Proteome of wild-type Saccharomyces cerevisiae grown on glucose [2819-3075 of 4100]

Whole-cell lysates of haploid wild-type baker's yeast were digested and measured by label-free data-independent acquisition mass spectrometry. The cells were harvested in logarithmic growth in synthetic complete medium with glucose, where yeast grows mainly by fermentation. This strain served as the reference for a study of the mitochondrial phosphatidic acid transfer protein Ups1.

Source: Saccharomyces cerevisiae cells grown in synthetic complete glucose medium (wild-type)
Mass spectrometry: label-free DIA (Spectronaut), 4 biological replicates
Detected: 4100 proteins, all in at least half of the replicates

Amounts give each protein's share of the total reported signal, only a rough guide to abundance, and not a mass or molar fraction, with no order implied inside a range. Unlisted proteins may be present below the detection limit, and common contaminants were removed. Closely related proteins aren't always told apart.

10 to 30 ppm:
Aminodeoxychorismate synthase (ABZ1)
Metal homeostasis factor ATX2 (ATX2)
Biotin synthase, mitochondrial (BIO2)
Putative pyridoxal kinase BUD17 (BUD17)
Cell division control protein 25 (CDC25)
Conserved oligomeric Golgi complex subunit 2 (COG2)
4-hydroxybenzoate polyprenyltransferase, mitochondrial (COQ2)
Chromatin modification-related protein EAF7 (EAF7)
Protein EMP46 (EMP46)
Pre-rRNA-processing protein FHL1 (FHL1)
Guanine nucleotide-binding protein subunit beta 1 (GPB1)
Glycerophosphocholine acyltransferase 1 (GPC1)
Kexin (KEX2)
Metacaspase-1 (MCA1)
Mediator of RNA polymerase II transcription subunit 6 (MED6)
Transcriptional activator of sulfur metabolism MET4 (MET4)
Siroheme biosynthesis protein MET8 (MET8)
THO complex subunit MFT1 (MFT1)
DNA polymerase gamma (MIP1)
Mannosyltransferase regulator 4 (MNN4)
Protein MPA43 (MPA43)
Large ribosomal subunit protein uL1m (MRPL1)
Large ribosomal subunit protein mL43 (MRPL51)
NAP1-binding protein 2 (NBP2)
Cytoplasmic tRNA 2-thiolation protein 2 (NCS2)
Non-histone protein 10 (NHP10)
Protein NUD1 (NUD1)
Protein OPI10 (OPI10)
Protein PBN1 (PBN1)
PAB1-binding protein 2 (PBP2)
MAP kinase kinase PBS2 (PBS2)
Vacuolar membrane protease (PFF1)
Glutamine sensor PIB2 (PIB2)
Serine/threonine-protein kinase PKH1 (PKH1)
Dual specificity protein phosphatase PPS1 (PPS1)
Tyrosine-protein phosphatase 1 (PTP1)
General transcription and DNA repair factor IIH helicase subunit XPD/RAD3 (RAD3)
RNA polymerase II-associated protein RBA50 (RBA50)
RNA end formation protein 2 (REF2)
Glucose transport transcription regulator RGT1 (RGT1)
Negative RAS protein regulator protein (RPI1)
SEH-associated protein 4 (SEA4)
Protein SIP5 (SIP5)
SWI/SNF chromatin-remodeling complex subunit SNF5 (SNF5)
RNA polymerase II subunit A C-terminal domain phosphatase SSU72 (SSU72)
Probable secreted beta-glucosidase SUN4 (SUN4)
SWI/SNF global transcription activator complex subunit SWP82 (SWP82)
General transcription and DNA repair factor IIH subunit TFB2 (TFB2)
General transcription and DNA repair factor IIH subunit TFB5 (TFB5)
Syntaxin UFE1 (UFE1)
Uncharacterized protein YHR202W (YHR202W)
Uncharacterized protein YOR019W (YOR019W)
Protein OS-9 homolog (YOS9)

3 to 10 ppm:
SAGA complex subunit ADA2 (ADA2)
Altered inheritance of mitochondria protein 18, mitochondrial (AIM18)
Lysophospholipid acyltransferase (ALE1)
Chitobiosyldiphosphodolichol beta-mannosyltransferase (ALG1)
UDP-N-acetylglucosamine transferase subunit ALG13 (ALG13)
Serine/threonine-protein kinase Haspin homolog ALK1 (ALK1)
Uncharacterized protein ANR2 (ANR2)
AP-2 complex subunit beta (APL1)
AP-1 complex subunit sigma-1 (APS1)
D-arabinose 1-dehydrogenase (ARA2)
Sterol O-acyltransferase 1 (ARE1)
Inositol polyphosphate multikinase (ARG82)
Nucleoporin ASM4 (ASM4)
Iron-sulfur clusters transporter ATM1, mitochondrial (ATM1)
Protein KTI13 (ATS1)
SRR1-like protein BER1 (BER1)
Protein BNI1 (BNI1)
Protein BNI4 (BNI4)
COMPASS component BRE2 (BRE2)
Dephospho-CoA kinase CAB5 (CAB5)
CCR4-associated factor 4 (CAF4)
Translation initiation factor eIF2 assembly protein (CDC123)
Pre-mRNA-processing factor 17 (CDC40)
Catabolic L-serine/threonine dehydratase (CHA1)
Chitin synthase 2 (CHS2)
DNA damage-binding protein CMR1 (CMR1)
Cytochrome c oxidase-assembly factor COX23, mitochondrial (COX23)
CDC5 pindle pole body anchor protein 1 (CSA1)
Chromosome transmission fidelity protein 18 (CTF18)
CTD kinase subunit beta (CTK2)
Ataxin-10 homolog (CTR86)
Pre-mRNA-splicing factor CWC15 (CWC15)
Pre-mRNA-splicing factor CWC22 (CWC22)
Pre-mRNA-splicing factor CWC25 (CWC25)
DASH complex subunit DAD3 (DAD3)
Serine/threonine-protein kinase DBF20 (DBF20)
Dol-P-Glc:Glc(2)Man(9)GlcNAc(2)-PP-Dol alpha-1,2-glucosyltransferase (DIE2)
E3 ubiquitin-protein ligase DMA2 (DMA2)
Phospholipid-transporting ATPase DNF2 (DNF2)
2-deoxyglucose-6-phosphate phosphatase 2 (DOG2)
CWF19-like protein DRN1 (DRN1)
Protein ECM25 (ECM25)
Elongator complex protein 6 (ELP6)
Exocyst complex component EXO84 (EXO84)
Flavin adenine dinucleotide synthase (FAD1)
FKBP12-associated protein 1 (FAP1)
rRNA-processing protein FCF1 (FCF1)
Pre-mRNA polyadenylation factor FIP1 (FIP1)
Flippase kinase 1 (FPK1)
Mitofusin FZO1 (FZO1)
Histone acetyltransferase GCN5 (GCN5)
Glycogenin-2 (GLG2)
GPI mannosyltransferase 3 (GPI10)
Phosphoglycerate mutase 2 (GPM2)
GPN-loop GTPase 3 (GPN3)
GTPase-activating protein GYP1 (GYP1)
HDA1 complex subunit 2 (HDA2)
Uroporphyrinogen-III synthase (HEM4)
Histidine permease (HIP1)
Histidinol-phosphatase (HIS2)
Bis(5'-adenosyl)-triphosphatase (HNT2)
THO complex subunit HPR1 (HPR1)
ERAD-associated E3 ubiquitin-protein ligase HRD1 (HRD1)
NAD-dependent protein deacetylase HST2 (HST2)
High temperature lethal protein 1 (HTL1)
Ino eighty subunit 4 (IES4)
Inhibitor of glycogen debranching 1 (IGD1)
Polyphosphatidylinositol phosphatase INP52 (INP52)
Inhibitory regulator protein IRA2 (IRA2)
Increased recombination centers protein 21 (IRC21)
Cohesin subunit SCC3 (IRR1)
Isoleucine--tRNA ligase, mitochondrial (ISM1)
Iron sulfur cluster assembly protein 1, mitochondrial (ISU1)
Imitation switch two complex protein 1 (ITC1)
ADIPOR-like receptor IZH1 (IZH1)
Importin subunit beta-5 (KAP114)
Probable serine/threonine-protein kinase KCC4 (KCC4)
Probable serine/threonine-protein kinase KKQ8 (KKQ8)
Protein LAS1 (LAS1)
Lipid droplet organization protein LDO16 (LDO16)
Lipid droplet organization protein LDO45 (LDO45)
Guanine nucleotide exchange factor LTE1 (LTE1)
L-2-aminoadipate reductase (LYS2)
Repressor of RNA polymerase III transcription MAF1 (MAF1)
Malonyl CoA-acyl carrier protein transacylase, mitochondrial (MCT1)
Mitochondrial division protein 1 (MDV1)
Mediator of RNA polymerase II transcription subunit 8 (MED8)
Dynamin-like GTPase MGM1, mitochondrial (MGM1)
Manganese resistance protein MNR2 (MNR2)
DBF2 kinase activator protein MOB1 (MOB1)
Mitochondrial peculiar membrane protein 1 (MPM1)
ATP-dependent RNA helicase MRH4, mitochondrial (MRH4)
Large ribosomal subunit protein uL23m (MRP20)
Large ribosomal subunit protein mL58 (MRPL20)
Large ribosomal subunit protein uL13m (MRPL23)
Large ribosomal subunit protein bL17m (MRPL8)
Histone-binding protein MSI1 (MSI1)
Phosphatidylinositol 4-phosphate 5-kinase MSS4 (MSS4)
eRF1 methyltransferase catalytic subunit MTQ2 (MTQ2)
Kinetochore-associated protein MTW1 (MTW1)
Protein MUM2 (MUM2)
Cytosolic Fe-S cluster assembly factor NAR1 (NAR1)
Nuclear control of ATPase protein 2 (NCA2)
Nucleolar complex protein 4 (NOC4)
Kinetochore protein NUF2 (NUF2)
Nucleus-vacuole junction protein 1 (NVJ1)
Protein OCA4 (OCA4)
Oxidant-induced cell-cycle arrest protein 5 (OCA5)
Transcriptional repressor OPI1 (OPI1)
Protein OPY2 (OPY2)
Origin recognition complex subunit 5 (ORC5)
PAN2-PAN3 deadenylation complex catalytic subunit PAN2 (PAN2)
PHO85 cyclin-8 (PCL8)
3',5'-cyclic-nucleotide phosphodiesterase 2 (PDE2)
ATP-dependent permease PDR12 (PDR12)
Peflin (PEF1)
Syntaxin PEP12 (PEP12)
Peroxisomal membrane protein PEX14 (PEX14)
Peroxisomal targeting signal receptor (PEX5)
Peroxisomal ATPase PEX6 (PEX6)
GPI mannosyltransferase 2 subunit PGA1 (PGA1)
Phosphatidylinositol 4-kinase PIK1 (PIK1)
Phosducin-like protein 1 (PLP1)
Probable dolichyl-phosphate-mannose--protein mannosyltransferase 7 (PMT7)
Ribonucleases P/MRP protein subunit POP1 (POP1)
Ribonuclease P/MRP protein subunit POP5 (POP5)
Serine/threonine-protein kinase PSK2 (PSK2)
mRNA-binding protein PUF2 (PUF2)
Protein PUN1 (PUN1)
Quinidine resistance protein 3 (QDR3)
Rhomboid-type serine protease 2 (RBD2)
Mediator of RNA polymerase II transcription subunit 14 (RGR1)
GTP cyclohydrolase-2 (RIB1)
Large ribosomal subunit protein uL2m (RML2)
Ribonuclease H2 subunit A (RNH201)
RNA exonuclease 1 (RNH70)
RQC trigger complex subunit RQT4 (RQT4)
Pre-mRNA-splicing factor RSE1 (RSE1)
Small ribosomal subunit protein bS18m (RSM18)
Transcriptional regulatory protein SAP30 (SAP30)
MAU2 chromatid cohesion factor homolog (SCC4)
Protein SCO1, mitochondrial (SCO1)
Glycerol-3-phosphate O-acyltransferase 1 (SCT1)
Cell wall protein SED1 (SED1)
Putative guanine nucleotide-exchange factor SED4 (SED4)
tRNA-splicing endonuclease subunit SEN54 (SEN54)
Protein SFK1 (SFK1)
Protein SHQ1 (SHQ1)
SIR4-interacting protein SIF2 (SIF2)
Mediator of RNA polymerase II transcription subunit 16 (SIN4)
E3 SUMO-protein ligase SIZ1 (SIZ1)
Phosphatidylinositol 4,5-bisphosphate-binding protein SLM2 (SLM2)
Ribonucleotide reductase inhibitor protein SML1 (SML1)
Protein SOK2 (SOK2)
ATP-dependent rRNA helicase SPB4 (SPB4)
DASH complex subunit SPC34 (SPC34)
Spindle pole body component SPC97 (SPC97)
SAGA complex subunit SPT7 (SPT7)
Mediator of RNA polymerase II transcription subunit 18 (SRB5)
Osmolarity two-component system protein SSK1 (SSK1)
Serine/threonine-protein kinase SSK22 (SSK22)
General transcription and DNA repair factor IIH helicase/translocase subunit XPB/SSL2 (SSL2)
Serine/threonine-protein kinase STE11 (STE11)
Guanine nucleotide-binding protein subunit beta (STE4)
Protein STE50 (STE50)
SWR1-complex protein 7 (SWC7)
Protein SYG1 (SYG1)
Transcription initiation factor TFIID subunit 11 (TAF11)
Transcription initiation factor TFIID subunit 4 (TAF4)
Transcription initiation factor TFIID subunit 8 (TAF8)
NADPH-dependent diflavin oxidoreductase 1 (TAH18)
Peroxisomal acyl-coenzyme A thioester hydrolase 1 (TES1)
Transcription factor tau 131 kDa subunit (TFC4)
Mitochondrial import inner membrane translocase subunit TIM22 (TIM22)
Topoisomerase 1-associated factor 1 (TOF1)
Target of rapamycin complex 2 subunit TSC11 (TSC11)
Transposon Ty2-C Gag-Pol polyprotein (TY2B-C)
NEDD8-conjugating enzyme UBC12 (UBC12)
Ubiquitin carboxyl-terminal hydrolase 10 (UBP10)
Vacuolar morphogenesis protein 7 (VAM7)
Vitamin H transporter (VHT1)
Vacuolar import and degradation protein 22 (VID22)
Vacuolar protein sorting-associated protein 75 (VPS75)
Vacuolar basic amino acid transporter VSB1 (VSB1)
Casein kinase I homolog 3 (YCK3)
Glutaredoxin-like protein YDR286C (YDR286C)
Uncharacterized mitochondrial outer membrane protein YDR381C-A (YDR381C-A)
Uncharacterized protein YDR461C-A (YDR461C-A)
Uncharacterized protein YER034W (YER034W)
Uncharacterized protein YER152C (YER152C)
Putative 2-hydroxyacid dehydrogenase YGL185C (YGL185C)
U1 small nuclear ribonucleoprotein C (YHC1)
Uncharacterized protein YIL067C (YIL067C)
BTB/POZ domain-containing protein YLR108C (YLR108C)
Putative cystathionine gamma-synthase YML082W (YML082W)
UPF0659 protein YMR090W (YMR090W)
WD repeat-containing protein YMR102C (YMR102C)
Uncharacterized membrane protein YNL320W (YNL320W)
Transmembrane protein 115 homolog (YOL107W)
Uncharacterized protein YOL159C-A (YOL159C-A)
dTTP/UTP pyrophosphatase (YOR111W)
Uncharacterized protein YOR238W (YOR238W)
Uncharacterized protein YOR289W (YOR289W)
UPF0744 protein YSC83 (YSC83)